## LOC100285108 – Histidine kinase/HSP90-like ATPase domain-containing protein, Zea mays

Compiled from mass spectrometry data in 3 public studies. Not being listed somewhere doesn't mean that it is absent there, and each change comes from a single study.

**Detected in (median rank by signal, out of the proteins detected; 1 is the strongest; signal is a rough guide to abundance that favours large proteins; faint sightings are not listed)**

* root; no. 340 of 1000 (3 studies, 300 to 340)
* leaf; no. 600 of 1400 (2 studies, 330 to 860)

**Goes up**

* leaves of popcorn maize seedlings of the osmotic-tolerant inbred line 1824-2; PEG osmotic stress vs control in tolerant line: 2-fold (n=3)
* leaves of popcorn maize seedlings of the osmotic-sensitive inbred line 1877-3; PEG osmotic stress vs control in sensitive line: 2.6-fold (n=3)